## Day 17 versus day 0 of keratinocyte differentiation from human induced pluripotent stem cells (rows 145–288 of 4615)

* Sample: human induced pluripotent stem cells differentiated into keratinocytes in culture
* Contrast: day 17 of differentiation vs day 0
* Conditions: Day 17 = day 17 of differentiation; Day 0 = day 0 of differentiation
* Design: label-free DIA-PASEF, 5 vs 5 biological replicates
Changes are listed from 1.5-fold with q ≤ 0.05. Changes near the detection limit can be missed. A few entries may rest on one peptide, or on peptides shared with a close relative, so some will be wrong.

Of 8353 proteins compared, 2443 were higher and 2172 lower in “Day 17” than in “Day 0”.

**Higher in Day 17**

| symbol | protein | fold | replicates agreeing |
| --- | --- | --- | --- |
| ANXA2 | Annexin A2 | 15-fold | 5/5 |
| MX1 | Interferon-induced GTP-binding protein Mx1 | 14-fold | 4/4 |
| COL4A1 | Collagen alpha-1(IV) chain | 14-fold | 5/5 |
| LGALS3 | Galectin-3 | 14-fold | 5/5 |
| EPS8L2 | Epidermal growth factor receptor kinase substrate 8-like protein 2 | 14-fold | 5/5 |
| EVPL | Envoplakin | 14-fold | 3/3 |
| SARG | Specifically androgen-regulated gene protein | 14-fold | 5/5 |
| IRF6 | Interferon regulatory factor 6 | 13-fold | 5/5 |
| ENDOD1 | Endonuclease domain-containing 1 protein | 13-fold | 5/5 |
| CAST | Calpastatin | 13-fold | 5/5 |
| ACSF2 | Medium-chain acyl-CoA ligase ACSF2, mitochondrial | 13-fold | 5/5 |
| STARD10 | START domain-containing protein 10 | 13-fold | 4/4 |
| FAM83B | Protein FAM83B | 13-fold | 5/5 |
| PLP2 | Proteolipid protein 2 | 13-fold | 5/5 |
| CTSB | Cathepsin B | 13-fold | 5/5 |
| FAM114A1 | Protein NOXP20 | 12-fold | 5/5 |
| SMPD1 | Sphingomyelin phosphodiesterase | 12-fold | 5/5 |
| SVIL | Supervillin | 12-fold | 5/5 |
| CAPN2 | Calpain-2 catalytic subunit | 12-fold | 5/5 |
| ZNF200 | Zinc finger protein 200 | 12-fold | 2/2 |
| ALOX5 | Polyunsaturated fatty acid 5-lipoxygenase | 12-fold | 2/2 |
| DTX3L | E3 ubiquitin-protein ligase DTX3L | 12-fold | 5/5 |
| RAB32 | Ras-related protein Rab-32 | 12-fold | 5/5 |
| MBD2 | Methyl-CpG-binding domain protein 2 | 12-fold | 2/2 |
| LMNA | Prelamin-A/C | 12-fold | 5/5 |
| KRT4 | Keratin, type II cytoskeletal 4 | 12-fold | 5/5 |
| ACTN3 | Alpha-actinin-3 | 11-fold | 2/2 |
| EPB41L1 | Band 4.1-like protein 1 | 11-fold | 5/5 |
| TOM1L2 | TOM1-like protein 2 | 11-fold | 2/2 |
| PNMT | Phenylethanolamine N-methyltransferase | 11-fold | 2/2 |
| STARD13 | StAR-related lipid transfer protein 13 | 11-fold | 4/4 |
| ARSA | Arylsulfatase A | 11-fold | 5/5 |
| COL4A2 | Collagen alpha-2(IV) chain | 11-fold | 5/5 |
| INPP1 | Inositol polyphosphate 1-phosphatase | 11-fold | 2/2 |
| STRA6 | Receptor for retinol uptake STRA6 | 11-fold | 5/5 |
| NDRG1 | Protein NDRG1 | 10-fold | 5/5 |

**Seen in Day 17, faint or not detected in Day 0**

| gene | protein name | replicates detected |
| --- | --- | --- |
| LYPD3 | Ly6/PLAUR domain-containing protein 3 | 5/5 |
| CAV2 | Caveolin-2 | 5/5 |
| NMI | N-myc-interactor | 5/5 |
| ACP3 | Prostatic acid phosphatase | 5/5 |
| MAN2A2 | Alpha-mannosidase 2x | 5/5 |
| ANKRD22 | Ankyrin repeat domain-containing protein 22 | 5/5 |
| SPTLC3 | Serine palmitoyltransferase 3 | 5/5 |
| SQOR | Sulfide:quinone oxidoreductase, mitochondrial | 5/5 |
| SLC22A5 | Organic cation/carnitine transporter 2 | 5/5 |
| APOBEC3G | DNA dC->dU-editing enzyme APOBEC-3G | 5/5 |
| RARB | Retinoic acid receptor beta | 5/5 |
| TP63 | Tumor protein 63 | 5/5 |
| ZFHX3 | Zinc finger homeobox protein 3 | 5/5 |
| CCND3 | G1/S-specific cyclin-D3 | 5/5 |
| CASP4 | Caspase-4 | 5/5 |
| PDE4D | 3',5'-cyclic-AMP phosphodiesterase 4D | 5/5 |
| TLR3 | Toll-like receptor 3 | 5/5 |
| SLC30A2 | Proton-coupled zinc antiporter SLC30A2 | 5/5 |
| KDELR3 | ER lumen protein-retaining receptor 3 | 5/5 |
| CAPNS2 | Calpain small subunit 2 | 5/5 |
| ADGRG1 | Adhesion G-protein coupled receptor G1 | 5/5 |
| SEMA3D | Semaphorin-3D | 5/5 |
| RCSD1 | CapZ-interacting protein | 5/5 |
| AGR3 | Anterior gradient protein 3 | 5/5 |
| IFIT3 | Interferon-induced protein with tetratricopeptide repeats 3 | 5/5 |
| HGSNAT | Heparan-alpha-glucosaminide N-acetyltransferase | 5/5 |
| PRG4 | Proteoglycan 4 | 5/5 |
| KLK6 | Kallikrein-6 | 5/5 |
| TK2 | Thymidine kinase 2, mitochondrial | 5/5 |
| RAB27B | Ras-related protein Rab-27B | 5/5 |
| BMP1 | Bone morphogenetic protein 1 | 5/5 |
| THBD | Thrombomodulin | 5/5 |
| OXTR | Oxytocin receptor | 5/5 |
| IGF2 | Insulin-like growth factor 2 | 5/5 |
| TLCD4 | TLC domain-containing protein 4 | 5/5 |
| GATA3 | Trans-acting T-cell-specific transcription factor GATA-3 | 5/5 |

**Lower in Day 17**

| gene | protein | fold | replicates agreeing |
| --- | --- | --- | --- |
| DNAJB5 | DnaJ homolog subfamily B member 5 | 8.6-fold | 2/2 |
| MDN1 | Midasin | 8.6-fold | 5/5 |
| LRRN1 | Leucine-rich repeat neuronal protein 1 | 8.6-fold | 5/5 |
| UBE2S | Ubiquitin-conjugating enzyme E2 S | 8.5-fold | 2/2 |
| TIPIN | TIMELESS-interacting protein | 8.4-fold | 3/3 |
| CALB1 | Calbindin | 8.4-fold | 5/5 |
| OIP5 | Protein Mis18-beta | 8.2-fold | 4/4 |
| L1RE1 | LINE-1 retrotransposable element ORF1 protein | 8.2-fold | 5/5 |
| CDC25C | M-phase inducer phosphatase 3 | 8.1-fold | 5/5 |
| KIF2C | Kinesin-like protein KIF2C | 7.9-fold | 5/5 |
| FANCD2 | Fanconi anemia group D2 protein | 7.8-fold | 5/5 |
| FSD1 | Fibronectin type III and SPRY domain-containing protein 1 | 7.8-fold | 5/5 |
| CCDC88A | Girdin | 7.6-fold | 5/5 |
| CCNB1 | G2/mitotic-specific cyclin-B1 | 7.6-fold | 5/5 |
| CHEK1 | Serine/threonine-protein kinase Chk1 | 7.4-fold | 5/5 |
| RAB3B | Ras-related protein Rab-3B | 7.4-fold | 5/5 |
| PHC1 | Polyhomeotic-like protein 1 | 7.2-fold | 5/5 |
| DEPDC1B | DEP domain-containing protein 1B | 7.2-fold | 3/3 |
| NUSAP1 | Nucleolar and spindle-associated protein 1 | 7.2-fold | 5/5 |
| KIF22 | Kinesin-like protein KIF22 | 7.1-fold | 5/5 |
| CDC20 | Cell division cycle protein 20 homolog | 7-fold | 5/5 |
| SKA1 | SKA complex subunit 1 | 7-fold | 2/2 |
| SORL1 | Sortilin-related receptor | 7-fold | 5/5 |
| EPB41L2 | Band 4.1-like protein 2 | 6.9-fold | 5/5 |
| NLGN4X | Neuroligin-4, X-linked | 6.9-fold | 5/5 |
| GATM | Glycine amidinotransferase, mitochondrial | 6.9-fold | 2/2 |
| CBX2 | Chromobox protein homolog 2 | 6.8-fold | 3/3 |
| CECR2 | Chromatin remodeling regulator CECR2 | 6.7-fold | 5/5 |
| POLR3G | DNA-directed RNA polymerase III subunit RPC7 | 6.7-fold | 4/4 |
| PALS2 | Protein PALS2 | 6.6-fold | 5/5 |
| CGNL1 | Cingulin-like protein 1 | 6.6-fold | 5/5 |
| PWWP3A | PWWP domain-containing DNA repair factor 3A | 6.5-fold | 2/2 |
| BUB1B | Mitotic checkpoint serine/threonine-protein kinase BUB1 beta | 6.5-fold | 3/3 |
| CKAP2 | Cytoskeleton-associated protein 2 | 6.5-fold | 2/2 |
| ZNF281 | Zinc finger protein 281 | 6.5-fold | 5/5 |
| TCF3 | Transcription factor E2-alpha | 6.4-fold | 2/2 |

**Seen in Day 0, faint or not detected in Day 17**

| gene | protein | replicates detected |
| --- | --- | --- |
| LRR1 | Leucine-rich repeat protein 1 | 5/5 |
| CUZD1 | CUB and zona pellucida-like domain-containing protein 1 | 5/5 |
| ID1 | DNA-binding protein inhibitor ID-1 | 5/5 |
| PIM2 | Serine/threonine-protein kinase pim-2 | 5/5 |
| ATP1A3 | Sodium/potassium-transporting ATPase subunit alpha-3 | 5/5 |
| SH3GL2 | Endophilin-A1 | 5/5 |
| ZKSCAN3 | Zinc finger protein with KRAB and SCAN domains 3 | 5/5 |
| TAF1A | TATA box-binding protein-associated factor RNA polymerase I subunit A | 5/5 |
| GDPD2 | Glycerophosphoinositol inositolphosphodiesterase GDPD2 | 5/5 |
| KIF17 | Kinesin-like protein KIF17 | 5/5 |
| SGO1 | Shugoshin 1 | 5/5 |
| LDB2 | LIM domain-binding protein 2 | 5/5 |
| ZMAT4 | Zinc finger matrin-type protein 4 | 5/5 |
| CDK11A | Cyclin-dependent kinase 11A | 4/5 |
| KNL1 | Outer kinetochore KNL1 complex subunit KNL1 | 5/5 |
| BRCA2 | Breast cancer type 2 susceptibility protein | 5/5 |
| STK33 | Serine/threonine-protein kinase 33 | 5/5 |
| OTULINL | Inactive ubiquitin thioesterase OTULINL | 5/5 |
| SOX12 | Transcription factor SOX-12 | 5/5 |
| MAPK12 | Mitogen-activated protein kinase 12 | 5/5 |
| CHST4 | Carbohydrate sulfotransferase 4 | 5/5 |
| NUDT10 | Diphosphoinositol polyphosphate phosphohydrolase 3-alpha | 5/5 |
| GCNT2 | N-acetyllactosaminide beta-1,6-N-acetylglucosaminyl-transferase | 5/5 |
| TCEAL2 | Transcription elongation factor A protein-like 2 | 5/5 |
| RIMS4 | Regulating synaptic membrane exocytosis protein 4 | 5/5 |
| DDX11L8 | Putative ATP-dependent DNA helicase DDX11-like protein 8 | 5/5 |
| CRIPTO/CRIPTO3 | Protein Cripto | 5/5 |
| TNFRSF8 | Tumor necrosis factor receptor superfamily member 8 | 5/5 |
| DDX25 | ATP-dependent RNA helicase DDX25 | 5/5 |
| MID1IP1 | Mid1-interacting protein 1 | 5/5 |
| KCTD14 | BTB/POZ domain-containing protein KCTD14 | 5/5 |
| SETD6 | N-lysine methyltransferase SETD6 | 5/5 |
| PMAIP1 | Phorbol-12-myristate-13-acetate-induced protein 1 | 5/5 |
| SARM1 | NAD(+) hydrolase SARM1 | 4/5 |
| KLHL4 | Kelch-like protein 4 | 5/5 |
| RCN3 | Reticulocalbin-3 | 4/5 |